**Metabolites in mouse bone marrow stress erythroid progenitor cultures on day 1 of expansion**

Unfractionated bone marrow from wild-type C57BL/6 mice was placed in a culture medium designed to mimic stress erythropoiesis, the inflammation-driven route that rapidly expands immature erythroid progenitors before they differentiate. Cells were collected on the first day of this expansion culture, and water-soluble metabolites were extracted in methanol–water. They were measured by a targeted negative-mode LC-MS panel covering central carbon metabolism, nucleotides, cofactors and amino acids. The project links nitric oxide from inducible nitric oxide synthase (iNOS) to the metabolism that sustains progenitor proliferation.

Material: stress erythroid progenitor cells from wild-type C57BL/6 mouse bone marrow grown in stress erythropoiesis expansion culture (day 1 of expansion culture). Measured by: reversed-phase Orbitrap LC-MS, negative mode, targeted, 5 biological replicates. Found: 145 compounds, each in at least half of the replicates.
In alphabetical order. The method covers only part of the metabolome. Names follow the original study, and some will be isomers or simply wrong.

2,3-Bisphosphoglyceric acid; 2,3-Dihydroxybenzoic acid; 2-Aminooctanoic acid; 2-Keto-gluconic acid; 2-Ketoisovaleric acid; 2-Oxobutanoic acid; 2-Oxoglutaric acid; 3-Hydroxybutyric acid; 3-Methylphenylacetic acid; 3-Phosphoglyceric acid; 4'-Phosphopantothenic acid; 4-Aminobutyric acid.
4-Hydroxybenzoic acid; 4-Pyridoxic acid; 5-Phosphoribosyl 1-pyrophosphate; 6-Phosphogluconic acid; Acetoacetic acid; Acetylglycine; Acetyllysine; Aconitic acid; ADP; ADP-glucose; Alanine or Sarcosine; Allantoic acid.
Allantoin; Aminoadipic acid; AMP; Arginine; Asparagine; Aspartic acid; ATP; CAR 2:0; CDP; CDP-ethanolamine; Citraconic acid; Citric acid or Isocitric acid.
Citrulline; CMP; Coenzyme A; CTP; Cysteine; Cytidine; dAMP; dCDP; dCMP; Deoxyribose phosphate; Dephospho-CoA: detected in 4 of 5; dGDP.
dGTP; Dihydroxyacetone phosphate; dTDP; dTMP; dTTP; dUMP; Erythrose 4-phosphate; FAD; Folic acid; Fructose 1,6-bisphosphate; Fructose 6-phosphate; Fumaric acid.
GDP; Gluconic acid; Gluconolactone; Glucosamine 1-phosphate or Glucosamine 6-phosphate; Glucose; Glutamic acid; Glutamine; Glutathione; Glutathione disulfide; Glyceric acid; Glycerol 3-phosphate; Glycine.
GTP; Hexose phosphate; Histidine; Homocysteic acid; Homocysteine or Methylcysteine; Hydroxyisocaproic acid; Hydroxyphenylacetic acid; Hydroxyphenylpyruvic acid; Hydroxyproline or Aminolevulinic acid; IMP; Isopentenyl pyrophosphate; Itaconic acid.
Ketoleucine; Kynurenic acid; Lactic acid; Leu-Asp; Leucine or Isoleucine; Lysine; Maleic acid; Malic acid; Methionine; N-Acetylalanine; N-Acetylaspartic acid; N-Acetylglucosamine phosphate.
N-Acetylglutamic acid; N-Acetylglutamine; N-Acetylornithine; N-Carbamoylaspartic acid; NAD+; NADH; NADP+; Nicotinic acid; O-Acetylserine; Octulose bisphosphate; Orotic acid; Pantothenic acid.
Phenyllactic acid; Phenylpyruvic acid; Phosphoenolpyruvic acid; Phosphoserine; Pro-Asp; Pro-Glu; Proline; Pyroglutamic acid; Pyruvic acid; Quinolinic acid; Ribose; Ribose 5-phosphate.
Ribulose 5-phosphate; Sedoheptulose bisphosphate; Sedoheptulose phosphate; Ser-Asp; Serine; Succinic acid or Methylmalonic acid; Taurine; Thiamine; Threonine or Homoserine; Tryptophan; Tyrosine; UDP.
UDP-glucose; UDP-glucuronic acid; UDP-N-acetylglucosamine; UMP; Uracil; Uric acid; Uridine; UTP; Val-Asp; Valine or 5-Aminopentanoic acid; Xanthine; Xanthosine: detected in 4 of 5.
Xanthosine 5'-phosphate.

The panel spans glycolysis, the pentose phosphate pathway, the TCA cycle, nucleotide and sugar-nucleotide synthesis, and redox cofactors such as NAD+, NADP+ and glutathione. Several entries are unresolved isomer pairs, such as citric or isocitric acid and leucine or isoleucine. After only one day the culture is still close to unfractionated bone marrow, so these cells are a mixture that includes non-erythroid lineages.